## Enoyl-[acyl-carrier-protein] reductase [NADH], chloroplastic (MOD1) in Arabidopsis thaliana

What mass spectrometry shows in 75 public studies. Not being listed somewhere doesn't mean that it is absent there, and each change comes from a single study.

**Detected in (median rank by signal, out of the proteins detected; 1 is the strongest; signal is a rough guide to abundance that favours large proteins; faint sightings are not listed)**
seed; no. 69 of 1400 (3 studies, 44 to 89)
dry seed; no. 120 of 2800 (1 study)
cell suspension culture; no. 210 of 4800 (1 study)
seedling; no. 290 of 3900 (20 studies, middle half 220 to 380)
shoot; no. 310 of 4100 (6 studies, 94 to 400)
root; no. 370 of 4800 (7 studies, 130 to 480)
cultured cells; no. 330 of 3500 (3 studies, 130 to 790)
rosette; no. 290 of 2500 (5 studies, 200 to 330)
whole plant; no. 420 of 4600 (5 studies, 220 to 490)
leaf epidermis; no. 420 of 3700 (1 study)
leaf; no. 380 of 2300 (16 studies, middle half 270 to 460)
leaf epidermis (Arabidopsis thaliana with Fusarium graminearum); no. 480 of 3600 (1 study)
seedling (Arabidopsis thaliana with Actinacidiphila cocklensis); no. 410 of 2400 (1 study)
seedling (Arabidopsis thaliana with Actinacidiphila bryophytorum); no. 420 of 2400 (1 study)
leaf trichomes; no. 580 of 940 (1 study)
embryo; no. 830 of 1900 (1 study)
mature pollen; no. 1400 of 3700 (1 study)

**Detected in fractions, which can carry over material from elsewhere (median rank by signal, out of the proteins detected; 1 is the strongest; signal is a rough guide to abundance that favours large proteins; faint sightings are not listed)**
cell suspension culture, soluble fraction; no. 53 of 6000 (1 study)
seed, monosomes; no. 180 of 6300 (1 study)
seed, polysomes; no. 210 of 5300 (1 study)
leaf apoplast, apoplastic fluid; no. 160 of 1800 (1 study)
hypocotyl, cytosol; no. 220 of 2900 (1 study)
leaf apoplast, apoplastic fluid (Arabidopsis thaliana with Albugo laibachii); no. 200 of 2000 (1 study)
leaf, soluble fraction; no. 220 of 2000 (2 studies, 98 to 350)
cotyledon, soluble fraction; no. 230 of 1800 (1 study)
leaf apoplast, apoplastic fluid (Arabidopsis thaliana with Albugo candida); no. 280 of 2000 (1 study)
leaf, chloroplasts; no. 310 of 1400 (1 study)
leaf, cell wall; no. 450 of 2300 (1 study)
leaf, apoplastic fluid; no. 350 of 1300 (1 study)
shoot, thylakoids; no. 680 of 2600 (1 study)
inflorescence, nuclei-enriched extract; no. 930 of 3200 (1 study)

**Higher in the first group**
seeds of Arabidopsis thaliana accession Cvi-0 vs seeds of Arabidopsis thaliana accession Col-0; Cvi-0 vs Col-0, imbibed seeds, monosomal fraction: 2.9× (n=3)
Arabidopsis thaliana cell suspension cultures; light-grown vs dark-grown: 1.5× (n=4)
Arabidopsis thaliana Col-0 plants; carbon starvation vs control with carbon: 1.5× (n=4)

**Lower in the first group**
leaves of 5-week-old Arabidopsis thaliana Col-0 plants; 8 h high light vs normal light: 1.6× (n=4)
seeds of Arabidopsis thaliana Col-0; 48 h vs 26 h after imbibition: 1.7× (n=3)
rof1 rof2 double mutant Arabidopsis thaliana seedlings vs wild-type Arabidopsis thaliana seedlings; rof1 rof2 double mutant vs wild type, both at 22 °C: 2.1× (n=3)

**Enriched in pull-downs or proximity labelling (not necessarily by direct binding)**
anti-GFP pull-downs of granule-enriched lysate from Arabidopsis thaliana seedlings grown in liquid culture at room temperature; GAPCP1-GFP pull-down vs GFP alone: quantified only in GAPCP1-GFP (n=4)
anti-GFP pull-downs from Arabidopsis thaliana seedlings; GFP-FREE1 pull-down vs GFP alone: quantified only in GFP-FREE1 (n=3)